Blood plasma proteome of naive C57BL/6J mice

Heparinised blood plasma was collected from uninfected wild-type C57BL/6J mice. They served as naive controls in a study of how systemic Candida albicans infection, a mouse model of sepsis, alters neutrophils and the circulating proteome. Plasma proteins were digested with trypsin and measured by label-free data-independent acquisition.

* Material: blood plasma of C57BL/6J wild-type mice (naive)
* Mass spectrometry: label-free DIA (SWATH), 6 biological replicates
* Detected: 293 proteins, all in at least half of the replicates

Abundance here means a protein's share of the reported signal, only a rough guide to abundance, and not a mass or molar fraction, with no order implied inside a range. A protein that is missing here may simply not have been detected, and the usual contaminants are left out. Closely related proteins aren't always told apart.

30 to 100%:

* Alb

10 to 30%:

* Hbb-b2

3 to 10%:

* Apoa1
* Hba
* Hbb-bs
* Tf

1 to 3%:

* Apoa2
* Ces1c
* Hpx
* Ighg2b
* Kng1
* Pzp
* Serpina1b
* Serpina1d

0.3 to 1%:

* Ahsg
* Apoa4
* Apoh
* C3
* Ces1b
* Crp
* Fga
* Fgb
* Fgg
* Gc
* Ighm
* Mug1
* P01864, Ig gamma-2A chain C region secreted form
* P03987, Ig gamma-3 chain C region
* Plg
* Serpina1a/Serpina1b/Serpina1c/…
* Serpina1e
* Serpina3k
* Serpinc1

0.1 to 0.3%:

* A1bg
* Afm
* Ambp
* Apoc1
* Apoc3
* Apoe
* B2m
* Ca3
* Cfd
* Cfh
* Cfi
* Clu
* Cp
* Cpn2
* F2
* Fetub
* Gpx3
* Gsn
* Hrg
* Igha
* Ighg1
* Igkc
* Igkv6-17
* Itih2
* Itih4
* Orm1
* Pon1
* Ppbp
* Serpina1c
* Serpina3m
* Serpina6
* Serpinf2
* Vtn

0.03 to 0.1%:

* Actb/Actg1
* Adipoq
* Agt
* Apob
* Apoc2
* Apoc4
* Apom
* Azgp1
* C4b
* C5
* Ca2
* Cd5l
* Cfb
* Cfp
* Cpn1
* Egfr
* F10
* F12
* F13a1
* F13b
* Fn1
* Gm43218
* Gm7298
* Gpld1
* H2-Q10
* Hp
* Igf1
* Ighg2c
* Ighv4-1
* Ighv6-3
* Igkv1-135
* Igkv4-57
* Igkv5-39
* Igkv6-15
* Igkv8-24
* Il1rap
* Inhca
* Itih1
* Itih3
* Jchain
* Klkb1
* Kng2
* Lifr
* Lrg1
* Lum
* Mbl1
* Mbl2
* P01631, Ig kappa chain V-II region 26-10
* P01638, Ig kappa chain V-V region L6
* P01644, Ig kappa chain V-V region HP R16.7
* P01843, Ig lambda-1 chain C region
* P01878, Ig alpha chain C region
* P06330, Ig heavy chain V region AC38 205.12
* Pf4
* Pglyrp2
* Pltp
* Rbp4
* Saa4
* Selenop
* Serpind1
* Serping1
* Thbs1

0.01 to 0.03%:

* A2m
* Acta2
* Amy1
* Apod
* C1qa
* C1qb
* C1qc
* C1s1
* C1s2/C1s1
* C4bpa
* C8a
* C8b
* C8g
* C9
* Ca1
* Cpb2
* Csf1r
* Ecm1
* Fbln1
* Hgfac
* Igfals
* Ighv1-11
* Ighv1-62-2
* Ighv5-17
* Ighv6-6
* Ighv7-1
* Igkv12-41
* Igkv12-46
* Igkv13-84
* Igkv5-48
* Igkv6-13
* Igkv6-32
* Igkv8-27
* Igkv8-28
* Igkv9-120
* Igkv9-124
* Iglc2
* Lcat
* Masp2
* Mgam
* Mup17/Mup2
* Orm2
* P01630, Ig kappa chain V-II region 7S34.1
* P01636, Ig kappa chain V-V region MOPC 149
* P01750, Ig heavy chain V region 102
* P01796, Ig heavy chain V-III region A4
* P01807, Ig heavy chain V region X44
* Prdx2
* Proz
* Qsox1
* Serpina3n
* Serpinf1
* Spp2
* Ttr

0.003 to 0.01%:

* Adh1
* AI182371
* Aldoa
* Amy2a5
* Apcs
* Apon
* Bhmt
* Blvrb
* Bpgm
* Btd
* C1ra
* C2
* C6
* C7
* Cela1
* Clec3b
* Cpq
* Ctsb
* Eef1a1
* Efemp1
* F5
* Fabp4
* Fcn1
* Gapdh
* Gm4788
* Gp1ba
* Gpx1
* Gstm1
* H2-Q4
* Hspa8
* Ighv1-47
* Ighv1-81
* Ighv1-82
* Ighv11-1
* Ighv14-2
* Ighv2-5
* Ighv3-1
* Ighv5-16
* Ighv5-9
* Ighv7-3
* Ighv9-3
* Igkv14-126
* Igkv16-104
* Igkv4-53
* Igkv4-63
* Igkv8-30
* Ldha
* Ltf
* Masp1
* Mdh1
* Mif
* Mst1
* P01675, Ig kappa chain V-VI region XRPC 44
* P01787, Ig heavy chain V regions TEPC 15/S107/HPCM1/HPCM2/HPCM3
* Pi16
* Pkm
* Ppia
* Prdx1
* Proc
* Psap
* Ran
* Serpina10
* Slc4a1
* Sod1
* Sod3
* Tcn2

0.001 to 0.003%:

* Aldob
* Cfhr1
* Cfl1
* Cst6
* Ctrb1
* Ctse
* Dbi
* F7
* Icam1
* Ighv1-12
* Ighv1-15
* Ighv10-1
* Ighv10-3
* Ighv5-12
* Igkv8-19
* Man1a1
* Mup2
* Nme1/Nme2
* P04940, Ig kappa chain V-VI region NQ2-17.4.1
* Pfn1
* Pla2g7
* Pnp
* Postn
* Prdx6
* Pros1
* Psma7
* Retnlg
* Rgn
* Rida
* Scgb1a1
* Tfrc
* Tpi1
* Tubb1
* Txn
* Vcl
* Vcp

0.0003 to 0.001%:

* Albfm1
* Cat
* Fcgbp
* Hsp90aa1/Hsp90ab1
* Hspa5
* Lcp1
* Psma3
* Serpina7
* Ywhaz

Albumin, transferrin, apolipoproteins A-I and A-II and several alpha-1-antitrypsin paralogues dominate, as expected for mouse plasma. Carboxylesterase 1C is also prominent because mice, unlike humans, secrete it into the blood. Haemoglobin chains rank near the top, which points to some red cell lysis during collection.